gpd2 Glycerol-3-phosphate dehydrogenase, mitochondrial, Danio rerio

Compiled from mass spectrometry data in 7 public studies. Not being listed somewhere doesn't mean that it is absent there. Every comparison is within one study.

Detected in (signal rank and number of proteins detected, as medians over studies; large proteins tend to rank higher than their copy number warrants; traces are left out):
- PAC2 cells  #200 of 6400 (1 study)
- sperm  #1000 of 4700 (1 study)
- atrium  #1100 of 5300 (1 study)
- ventricle  #1400 of 5000 (1 study)
- larval trunk  #1800 of 5700 (1 study)
- gastrointestinal tract  #960 of 1700 (1 study)
- embryo  #3000 of 7700 (1 study)
- liver  #3100 of 5200 (1 study)